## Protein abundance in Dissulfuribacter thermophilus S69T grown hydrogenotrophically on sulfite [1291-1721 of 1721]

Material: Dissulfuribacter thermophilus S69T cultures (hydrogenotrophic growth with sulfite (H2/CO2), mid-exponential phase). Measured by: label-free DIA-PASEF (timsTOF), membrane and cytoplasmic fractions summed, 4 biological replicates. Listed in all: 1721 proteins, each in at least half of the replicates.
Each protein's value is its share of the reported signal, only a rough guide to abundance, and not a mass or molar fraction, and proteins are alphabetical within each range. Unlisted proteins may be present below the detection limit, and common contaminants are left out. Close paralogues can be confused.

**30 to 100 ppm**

| Symbol | Name |
| --- | --- |
| csrA | Translational regulator CsrA |
| DBT_0023 | UPF0235 protein DBT_0023 |
| DBT_0024 | Prephenate dehydrogenase |
| DBT_0135 | Two component, sigma54 specific, transcriptional regulator, Fis family |
| DBT_0140 | Carbamoyltransferase |
| DBT_0175 | Type IV fimbriae expression regulatory protein PilR |
| DBT_0176 | histidine kinase |
| DBT_0300 | Chaperone protein DnaJ |
| DBT_0369 | Parallel beta-helix repeat |
| DBT_0462 | 4-alpha-glucanotransferase |
| DBT_0479 | ThiJ/PfpI family protein |
| DBT_0558 | Flagellar biosynthetic protein FliO |
| DBT_0581 | YkgJ family cysteine cluster protein |
| DBT_0695 | ATP synthase protein I |
| DBT_0780 | histidine kinase |
| DBT_1035 | Cytochrome c family protein |
| DBT_1091 | Ferrous iron transport protein B |
| DBT_1249 | UvrABC system protein A |
| DBT_1293 | Response regulator of zinc sigma-54-dependent two-component system |
| DBT_1306 | Glutamate synthase subunit |
| DBT_1343 | histidine kinase |
| DBT_1363 | Sulfur carrier protein adenylyltransferase ThiF |
| DBT_1516 | Glycosyltransferase |
| DBT_1579 | Type II secretory pathway, component PulF |
| DBT_1692 | Type I restriction enzyme R protein N-terminal domain-containing protein |
| DBT_1731 | Hcp transcriptional regulator HcpR (Crp/Fnr family) |
| DBT_1737 | Uncharacterized protein |
| DBT_1765 | Transcriptional regulator |
| DBT_1925 | Death domain-containing protein |
| DBT_1950 | Peptidase, U32 family |
| DBT_2080 | Phosphotransferase involved in threonylcarbamoyladenosine t(6)A37 formation in tRNA |
| DBT_2096 | PTS system, mannose-specific IIA component |
| DBT_2119 | Deacetylase |
| DBT_2148 | TIGR02757 family protein |
| DBT_2196 | tetrahydrofolate synthase |
| DBT_2197 | Cytochrome c family protein |
| DBT_2412 | Uncharacterized protein |
| DBT_2466 | Flagellar assembly protein T N-terminal domain-containing protein |
| glnD | Bifunctional uridylyltransferase/uridylyl-removing enzyme |
| hypA | Hydrogenase maturation factor HypA |
| menG | Demethylmenaquinone methyltransferase |
| panD | Aspartate 1-decarboxylase |
| psd | Phosphatidylserine decarboxylase proenzyme |

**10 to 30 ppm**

| Gene name | Name |
| --- | --- |
| acpS | Holo-[acyl-carrier-protein] synthase |
| ade | Adenine deaminase |
| aroK | Shikimate kinase |
| cbiD | Cobalt-precorrin-5B C(1)-methyltransferase |
| cmk | Cytidylate kinase |
| coaE | Dephospho-CoA kinase |
| cobD | Cobalamin biosynthesis protein CobD |
| cobQ | Cobyric acid synthase |
| DBT_0005 | alcohol dehydrogenase |
| DBT_0009 | Uncharacterized protein |
| DBT_0038 | J domain-containing protein |
| DBT_0044 | TRASH domain-containing protein |
| DBT_0045 | 2-amino-4-hydroxy-6-hydroxymethyldihydropteridine diphosphokinase |
| DBT_0055 | DUF1343 domain-containing protein |
| DBT_0063 | Gliding motility protein MglA |
| DBT_0064 | Uncharacterized protein |
| DBT_0065 | Type II secretory pathway, ATPase PulE |
| DBT_0079 | Cohesin domain-containing protein |
| DBT_0084 | Basal-body rod modification protein FlgD |
| DBT_0086 | Diguanylate cyclase/phosphodiesterase (GGDEF & EAL domains) with PAS/PAC sensor(S) |
| DBT_0089 | Glycoside hydrolase family 57 N-terminal domain-containing protein |
| DBT_0090 | Glycosyl hydrolase family 57 |
| DBT_0097 | Undecaprenyl-phosphate N-acetylglucosaminyl 1-phosphate transferase |
| DBT_0114 | biotin--[biotin carboxyl-carrier protein] ligase |
| DBT_0122 | General secretion pathway protein I |
| DBT_0179 | Molybdopterin-guanine dinucleotide biosynthesis protein MobB |
| DBT_0183 | Uncharacterized protein |
| DBT_0191 | DNA repair protein RecN |
| DBT_0213 | Diguanylate cyclase/phosphodiesterase (GGDEF & EAL domains) with PAS/PAC sensor(S) |
| DBT_0227 | UDP-N-acetylmuramate:L-alanyl-gamma-D-glutamyl-meso-diaminopimelate ligase |
| DBT_0254 | DNA 3'-5' helicase |
| DBT_0271 | Tetratricopeptide repeat protein |
| DBT_0277 | Phosphoesterase |
| DBT_0294 | Oligopeptide transport system permease protein OppB |
| DBT_0295 | Oligopeptide transport system permease protein OppC |
| DBT_0299 | Putative signal transduction protein |
| DBT_0305 | Chemotaxis two-component response regulator |
| DBT_0307 | CDP-diacylglycerol--glycerol-3-phosphate 3-phosphatidyltransferase |
| DBT_0313 | YbbL ABC transporter ATP-binding protein |
| DBT_0315 | YkgJ family cysteine cluster protein |
| DBT_0326 | Cobalt-zinc-cadmium resistance protein CzcD |
| DBT_0331 | Uncharacterized protein |
| DBT_0334 | Riboflavin synthase |
| DBT_0374 | TonB-dependent receptor |
| DBT_0376 | histidine kinase |
| DBT_0379 | DNA repair protein RadC |
| DBT_0381 | HspR, transcriptional repressor of DnaK operon |
| DBT_0382 | RNA methyltransferase, TrmA family |
| DBT_0384 | ComM-related protein |
| DBT_0386 | histidine kinase |
| DBT_0388 | histidine kinase |
| DBT_0397 | Toxin HicA |
| DBT_0406 | CDP-diacylglycerol--glycerol-3-phosphate 3-phosphatidyltransferase |
| DBT_0407 | YkgJ family cysteine cluster protein |
| DBT_0419 | RND efflux system, inner membrane transporter CmeB |
| DBT_0420 | RND efflux system, outer membrane lipoprotein CmeC |
| DBT_0434 | Activator of 2-hydroxyglutaryl-CoA dehydratase |
| DBT_0439 | Cytochrome c |
| DBT_0443 | Signal transduction histidine kinase dimerisation/phosphoacceptor domain-containing protein |
| DBT_0460 | Uncharacterized protein |
| DBT_0469 | Sigma 54 modulation protein YhbH |
| DBT_0495 | Uncharacterized protein |
| DBT_0500 | tRNA threonylcarbamoyl adenosine modification protein TsaB |
| DBT_0510 | ATPase, AAA family |
| DBT_0511 | Nif3-like dinuclear metal center hexameric protein |
| DBT_0534 | Lysine 2,3-aminomutase |
| DBT_0544 | Transcriptional regulator, AsnC family |
| DBT_0546 | Uncharacterized protein |
| DBT_0549 | RNA polymerase sigma factor for flagellar operon |
| DBT_0550 | Flagellar synthesis regulator FleN |
| DBT_0564 | DNA repair exonuclease family protein YhaO |
| DBT_0573 | Uncharacterized protein |
| DBT_0577 | Heat shock protein DnaJ domain protein |
| DBT_0601 | Exopolyphosphatase |
| DBT_0638 | Uncharacterized protein |
| DBT_0673 | HEPN domain-containing protein |
| DBT_0687 | UvrABC system protein A |
| DBT_0688 | ATP synthase protein I |
| DBT_0720 | histidine kinase |
| DBT_0734 | Polymerase/histidinol phosphatase N-terminal domain-containing protein |
| DBT_0735 | CDP-archaeol synthase |
| DBT_0739 | Putative membrane protein |
| DBT_0743 | Type II secretory pathway, ATPase PulE/Tfp pilus assembly pathway, ATPase PilB |
| DBT_0746 | DUF4390 domain-containing protein |
| DBT_0747 | histidine kinase |
| DBT_0759 | Iron-sulfur cluster assembly scaffold protein IscU/NifU-like protein |
| DBT_0760 | Iron-sulfur cluster regulator IscR |
| DBT_0766 | Heavy metal RND efflux outer membrane protein, CzcC family |
| DBT_0776 | Smr domain protein |
| DBT_0778 | Putative Nudix hydrolase YfcD |
| DBT_0779 | Flagellar synthesis regulator FleN |
| DBT_0794 | HTH arsR-type domain-containing protein |
| DBT_0795 | Transcriptional activator RfaH |
| DBT_0796 | Uncharacterized protein |
| DBT_0808 | Fucosyl transferase |
| DBT_0810 | Putative glycosyl transferase |
| DBT_0812 | Glycosyltransferase |
| DBT_0822 | Diguanylate cyclase/phosphodiesterase (GGDEF & EAL domains) with PAS/PAC sensor(S) |
| DBT_0900 | Flagellar hook-length control protein-like C-terminal domain-containing protein |
| DBT_0902 | Flagellar basal-body rod protein FlgF |
| DBT_0903 | Flagellar basal-body rod protein FlgG |
| DBT_0936 | Putative Co/Zn/Cd efflux system membrane fusion protein |
| DBT_0937 | Cobalt-zinc-cadmium resistance protein CzcA/CusA |
| DBT_0938 | Cobalt-zinc-cadmium resistance protein CzcA/CusA |
| DBT_0939 | Putative Co/Zn/Cd efflux system membrane fusion protein |
| DBT_0940 | Heavy metal RND efflux outer membrane protein, CzcC family |
| DBT_0942 | histidine kinase |
| DBT_0944 | histidine kinase |
| DBT_0956 | NAD-dependent glyceraldehyde-3-phosphate dehydrogenase |
| DBT_0961 | UTP--glucose-1-phosphate uridylyltransferase |
| DBT_0967 | Putative glycosyltransferase |
| DBT_0971 | Colanic acid biosynthesis acetyltransferase WcaF |
| DBT_0981 | asparagine synthase (glutamine-hydrolyzing) |
| DBT_0986 | Capsular polysaccharide export system protein CpsC |
| DBT_0994 | Type I restriction enzyme endonuclease subunit |
| DBT_0998 | SIR2-like domain-containing protein |
| DBT_1000 | ATP-dependent DNA helicase |
| DBT_1001 | site-specific DNA-methyltransferase (adenine-specific) |
| DBT_1005 | Rossmann fold nucleotide-binding protein Smf |
| DBT_1007 | UPF0056 membrane protein |
| DBT_1017 | Uncharacterized protein |
| DBT_1018 | Cytochrome c family protein |
| DBT_1019 | HTH cro/C1-type domain-containing protein |
| DBT_1025 | ABC transporter substrate-binding protein |
| DBT_1031 | Flagellar Assembly Protein A N-terminal region domain-containing protein |
| DBT_1043 | Uncharacterized protein |
| DBT_1047 | S-adenosylmethionine decarboxylase proenzyme |
| DBT_1050 | tRNA-dihydrouridine synthase |
| DBT_1051 | Diguanylate cyclase (GGDEF domain) |
| DBT_1081 | Vitamin B12 ABC transporter, B12-binding component BtuF |
| DBT_1086 | TonB-dependent receptor |
| DBT_1089 | Manganese transport regulator |
| DBT_1098 | DNA polymerase III delta subunit |
| DBT_1101 | Radical SAM domain protein |
| DBT_1102 | Putative tRNA (cytidine(34)-2'-O)-methyltransferase |
| DBT_1104 | Flagellin protein FlaG |
| DBT_1114 | Uncharacterized protein |
| DBT_1116 | Putative cobalt transporter in sulfate-reducing delta-proteobacteria |
| DBT_1119 | Cytoplasmic protein |
| DBT_1121 | Trehalose 6-phosphate phosphatase |
| DBT_1129 | Uncharacterized protein |
| DBT_1143 | YafQ toxin protein |
| DBT_1156 | Carbonic anhydrase |
| DBT_1163 | Phosphoenolpyruvate synthase |
| DBT_1176 | Uncharacterized protein |
| DBT_1184 | Radical SAM domain protein |
| DBT_1232 | Phosphatidylethanolamine-binding protein |
| DBT_1234 | Inner membrane protein YihY |
| DBT_1244 | Tetrathionate reductase subunit C |
| DBT_1255 | DUF5666 domain-containing protein |
| DBT_1256 | Class III cytochrome C domain-containing protein |
| DBT_1273 | tRNA (Adenine37-N(6))-methyltransferase TrmN6 |
| DBT_1277 | NADP-dependent malic enzyme |
| DBT_1282 | Type II secretory pathway, ATPase PulE/Tfp pilus assembly pathway, ATPase PilB |
| DBT_1283 | Response regulator receiver modulated metal dependent phosphohydrolase |
| DBT_1288 | Cell surface protein |
| DBT_1291 | CBS domain-containing protein |
| DBT_1296 | Metal-dependent hydrolases of the beta-lactamase superfamily II |
| DBT_1308 | Sulfurtransferase TusA |
| DBT_1331 | histidine kinase |
| DBT_1345 | DUF124 domain-containing protein |
| DBT_1348 | Adenosyl-chloride synthase |
| DBT_1360 | Methionine biosynthesis protein MetW |
| DBT_1361 | Serine acetyltransferase |
| DBT_1364 | Sulfur carrier protein ThiS |
| DBT_1370 | DNA 3'-5' helicase |
| DBT_1372 | PD-(D/E)XK endonuclease-like domain-containing protein |
| DBT_1392 | RNA binding methyltransferase FtsJ like |
| DBT_1398 | TRAP C4-dicarboxylate transport system permease DctM subunit domain-containing protein |
| DBT_1420 | HD-hydrolase domain |
| DBT_1422 | Cytochrome c family protein |
| DBT_1423 | DNA helicase |
| DBT_1444 | Dinucleotide-utilizing enzymes involved in molybdopterin and thiamine biosynthesis family 2 |
| DBT_1456 | Vitamin B12 ABC transporter, ATPase component BtuD |
| DBT_1462 | Cobalt-precorrin-2 C20-methyltransferase |
| DBT_1470 | Uncharacterized protein |
| DBT_1471 | tRNA(adenine(34)) deaminase |
| DBT_1475 | Dipeptide transport ATP-binding protein DppF |
| DBT_1503 | Single-stranded-DNA-specific exonuclease RecJ |
| DBT_1515 | Putative glycosyltransferase |
| DBT_1517 | Lipopolysaccharide heptosyltransferase I |
| DBT_1521 | ADP-heptose synthase |
| DBT_1522 | GTP-binding protein |
| DBT_1587 | 16S rRNA (Guanine(966)-N(2))-methyltransferase |
| DBT_1593 | histidine kinase |
| DBT_1604 | ABC, transporter, ATP-binding protein |
| DBT_1605 | 4-hydroxythreonine-4-phosphate dehydrogenase |
| DBT_1610 | PpiC domain-containing protein |
| DBT_1620 | 5-formyltetrahydrofolate cyclo-ligase |
| DBT_1623 | DAGKc domain-containing protein |
| DBT_1627 | Pseudouridine synthase |
| DBT_1631 | Uncharacterized protein |
| DBT_1637 | Cytochrome c family protein |
| DBT_1639 | Uncharacterized protein |
| DBT_1640 | Cation-transporting ATPase |
| DBT_1641 | Molybdopterin-guanine dinucleotide biosynthesis protein MobA |
| DBT_1644 | Uncharacterized protein |
| DBT_1651 | Lipoprotein |
| DBT_1653 | Glutamine amidotransferase class-I |
| DBT_1657 | Pancreas/duodenum homeobox protein 1 |
| DBT_1662 | Carbon monoxide-responsive transcriptional activator CooA |
| DBT_1670 | Flagellar protein FlbB |
| DBT_1672 | Flagellum-specific ATP synthase FliI |
| DBT_1680 | Tetratricopeptide repeat protein |
| DBT_1689 | Uncharacterized protein |
| DBT_1691 | Iron-sulfur flavoprotein |
| DBT_1706 | Chaperone protein TorD |
| DBT_1719 | Phosphate transport system permease protein |
| DBT_1726 | Molybdenum ABC transporter, periplasmic molybdenum-binding protein ModA |
| DBT_1730 | HD domain protein |
| DBT_1734 | High-affinity branched-chain amino acid transport system permease protein LivH |
| DBT_1740 | Uncharacterized protein |
| DBT_1745 | Uncharacterized protein |
| DBT_1752 | CRISPR-associated protein |
| DBT_1758 | HAMP domain/GAF domain/HD domain protein |
| DBT_1807 | Cell division protein FtsI (Peptidoglycan synthetase) |
| DBT_1860 | DNA-binding transcriptional regulator ModE |
| DBT_1863 | Rubisco activation protein CbbQ |
| DBT_1884 | histidine kinase |
| DBT_1885 | Beta-lactamase domain protein |
| DBT_1903 | TonB-dependent receptor |
| DBT_1907 | Response regulator |
| DBT_1918 | Creatinine amidohydrolase |
| DBT_1931 | NADH-quinone oxidoreductase subunit J |
| DBT_1948 | HEAT repeat domain-containing protein |
| DBT_1951 | Lipoprotein |
| DBT_1952 | Clostripain |
| DBT_1968 | Putative glycosyltransferase |
| DBT_1975 | Glycosyltransferase |
| DBT_1976 | Perosamine synthase |
| DBT_1984 | SAM-dependent methyltransferase |
| DBT_1988 | Polysaccharide biosynthesis protein |
| DBT_1989 | UDP-glucose 4-epimerase |
| DBT_1992 | UDP-sulfoquinovose synthase |
| DBT_1994 | Lipopolysaccharide biosynthesis |
| DBT_1999 | IPT/TIG domain-containing protein |
| DBT_2001 | Fibronectin type-III domain-containing protein |
| DBT_2009 | HD-GYP domain (HD superfamily hydrolase) |
| DBT_2020 | CRISPR-associated protein, Cas6-related |
| DBT_2022 | Uncharacterized protein |
| DBT_2024 | Uncharacterized protein |
| DBT_2028 | CRISPR-associated protein, Csx3 family |
| DBT_2069 | SHOCT domain-containing protein |
| DBT_2082 | Cob(I)alamin adenosyltransferase |
| DBT_2089 | LPS export ABC transporter periplasmic protein LptC |
| DBT_2104 | CarD-like transcriptional regulator |
| DBT_2116 | Nucleotidyl transferase |
| DBT_2136 | Branched-chain amino acid ABC transporter, amino acid-binding protein |
| DBT_2146 | Uncharacterized protein |
| DBT_2162 | Putative membrane-bound ClpP-class protease |
| DBT_2163 | Type-4 uracil-DNA glycosylase |
| DBT_2168 | Proton/glutamate symport protein |
| DBT_2177 | Outer membrane lipoprotein carrier protein LolA |
| DBT_2189 | HspR, transcriptional repressor of DnaK operon |
| DBT_2208 | Inner membrane protein |
| DBT_2221 | Spore photoproduct lyase |
| DBT_2223 | Glycosyltransferase |
| DBT_2233 | RNA-binding protein |
| DBT_2257 | Cytochrome b6-f complex, iron-sulfur subunit, Rieske [2Fe-2S] domain |
| DBT_2268 | Type II toxin-antitoxin system RelE/ParE family toxin |
| DBT_2274 | Cell division inhibitor |
| DBT_2277 | Dicarboxylate transport domain-containing protein |
| DBT_2285 | histidine kinase |
| DBT_2286 | Uncharacterized protein |
| DBT_2290 | HD domain protein |
| DBT_2295 | Uncharacterized protein |
| DBT_2304 | Tetratricopeptide TPR_2 repeat protein |
| DBT_2305 | histidine kinase |
| DBT_2309 | Xaa-Pro aminopeptidase |
| DBT_2317 | histidine kinase |
| DBT_2320 | Periplasmic nitrate reductase, subunit NapG |
| DBT_2333 | Protease |
| DBT_2344 | Class I SAM-dependent methyltransferase |
| DBT_2346 | Teichoic acid export ATP-binding protein TagH |
| DBT_2348 | Uncharacterized protein |
| DBT_2353 | 2-dehydropantoate 2-reductase |
| DBT_2368 | histidine kinase |
| DBT_2390 | Uncharacterized protein |
| DBT_2396 | RNA polymerase sigma factor |
| DBT_2397 | Putative zinc-finger domain-containing protein |
| DBT_2404 | Tetratricopeptide repeat protein |
| DBT_2414 | DUF3829 domain-containing protein |
| DBT_2421 | N-acetylneuraminate synthase |
| DBT_2425 | Putative membrane protein |
| DBT_2428 | Nitrogenase (Molybdenum-iron)-specific transcriptional regulator NifA |
| DBT_2437 | Molybdopterin oxydoreductase, iron-sulfur subunit B |
| DBT_2443 | Serine acetyltransferase |
| dnaG | DNA primase |
| flhA | Flagellar biosynthesis protein FlhA |
| fliW | Flagellar assembly factor FliW |
| glk | Glucokinase |
| gmhA | Phosphoheptose isomerase |
| ispE | 4-diphosphocytidyl-2-C-methyl-D-erythritol kinase |
| ispF | 2-C-methyl-D-erythritol 2,4-cyclodiphosphate synthase |
| lpxK | Tetraacyldisaccharide 4'-kinase |
| mqnA | Chorismate dehydratase |
| murB | UDP-N-acetylenolpyruvoylglucosamine reductase |
| pcm | Protein-L-isoaspartate O-methyltransferase |
| prmA | Ribosomal protein L11 methyltransferase |
| recO | DNA repair protein RecO |
| recR | Recombination protein RecR |
| rimM | Ribosome maturation factor RimM |
| rnhB | Ribonuclease HII |
| rnpA | Ribonuclease P protein component |
| rsmI | Ribosomal RNA small subunit methyltransferase I |
| rtcA | RNA 3'-terminal phosphate cyclase |
| ruvA | Holliday junction branch migration complex subunit RuvA |
| tatC | Sec-independent protein translocase protein TatC |
| thiE | Thiamine-phosphate synthase |
| tilS | tRNA(Ile)-lysidine synthase |
| trpF | N-(5'-phosphoribosyl)anthranilate isomerase |
| uvrB | UvrABC system protein B |

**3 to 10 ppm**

| Gene | Description |
| --- | --- |
| clpS | ATP-dependent Clp protease adapter protein ClpS |
| DBT_0006 | ADP-heptose--lipooligosaccharide heptosyltransferase II |
| DBT_0054 | Uncharacterized protein |
| DBT_0061 | Putative signal transduction protein |
| DBT_0253 | UvrD-like helicase ATP-binding domain-containing protein |
| DBT_0257 | Uncharacterized protein |
| DBT_0272 | Putative two-component system response regulator |
| DBT_0343 | Lipoprotein |
| DBT_0430 | Bipolar DNA helicase HerA |
| DBT_0517 | ABC transporter substrate-binding protein |
| DBT_0582 | PilZ domain-containing protein |
| DBT_0607 | 2-oxoglutarate oxidoreductase, alpha subunit |
| DBT_0615 | Phosphoenolpyruvate synthase |
| DBT_0621 | Trk system potassium uptake protein TrkA |
| DBT_0772 | Multicopper oxidase |
| DBT_0782 | Putative sterol desaturase |
| DBT_0792 | Uncharacterized protein |
| DBT_0802 | DUF3880 domain-containing protein |
| DBT_0933 | Alkyl hydroperoxide reductase protein C |
| DBT_0934 | Alkyl hydroperoxide reductase subunit C-like protein |
| DBT_0935 | Cobalt-zinc-cadmium resistance protein CzcA/CusA |
| DBT_0945 | Two component transcriptional regulator, winged helix family |
| DBT_0953 | Lipid A export ATP-binding/permease protein MsbA |
| DBT_0972 | Colanic acid biosysnthesis glycosyl transferase WcaI |
| DBT_0984 | Uncharacterized protein |
| DBT_0989 | Polysaccharide transport protein |
| DBT_0999 | Type I restriction-modification system, specificity subunit S |
| DBT_1012 | L(+)-tartrate dehydratase subunit beta |
| DBT_1059 | UPF0102 protein DBT_1059 |
| DBT_1079 | Putative transporter PduT for various metalloporphyrins |
| DBT_1107 | DUF1844 domain-containing protein |
| DBT_1186 | Phosphohydrolase |
| DBT_1233 | histidine kinase |
| DBT_1258 | Uncharacterized protein |
| DBT_1264 | histidine kinase |
| DBT_1265 | ABC transporter substrate-binding protein |
| DBT_1286 | Adenylate cyclase |
| DBT_1309 | Transcriptional regulator, ArsR family |
| DBT_1435 | Shufflon-specific DNA recombinase |
| DBT_1459 | Vitamin B12 ABC transporter, B12-binding component BtuF |
| DBT_1467 | Cobalamin biosynthesis protein CbiG |
| DBT_1599 | Rho termination factor N-terminal domain-containing protein |
| DBT_1634 | Phosphoribosyl transferase domain protein |
| DBT_1724 | Lipoprotein |
| DBT_1749 | DUF599 domain-containing protein |
| DBT_1800 | L-threonylcarbamoyladenylate synthase |
| DBT_1837 | Uncharacterized protein |
| DBT_1865 | 4Fe-4S domain-containing protein |
| DBT_1905 | histidine kinase |
| DBT_1906 | histidine kinase |
| DBT_1967 | Cupin type-2 domain-containing protein |
| DBT_1969 | Aminotransferase |
| DBT_1978 | Glycosyltransferase |
| DBT_2010 | Uncharacterized protein |
| DBT_2017 | CRISPR-associated protein |
| DBT_2064 | Uncharacterized protein |
| DBT_2219 | ATP-dependent exoDNAse (Exonuclease V) alpha subunit-helicase superfamily I member |
| DBT_2222 | 3-oxoacyl-[acyl-carrier protein] reductase |
| DBT_2243 | Pseudouridine synthase RsuA/RluA-like domain-containing protein |
| DBT_2267 | Helix-turn-helix domain protein |
| DBT_2282 | Hydrolase, haloacid dehalogenase-like family |
| DBT_2283 | Uncharacterized protein |
| DBT_2297 | Prepilin-type N-terminal cleavage/methylation domain-containing protein |
| DBT_2314 | Mobile element protein |
| DBT_2349 | Multicopper oxidase |
| DBT_2384 | Uncharacterized protein |
| lnt | Apolipoprotein N-acyltransferase |
| metXA | Homoserine O-acetyltransferase |
| Predicted |  |
| prmC | Release factor glutamine methyltransferase |
| xerC | Tyrosine recombinase XerC |

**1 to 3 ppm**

| Gene | Protein |
| --- | --- |
| DBT_0355 | Polysulfide reductase, membrane subunit NrfD subunit |
| DBT_1843 | Uncharacterized protein |
| DBT_2300 | Uncharacterized protein |
| dut | Deoxyuridine 5'-triphosphate nucleotidohydrolase |
| queE | 7-carboxy-7-deazaguanine synthase |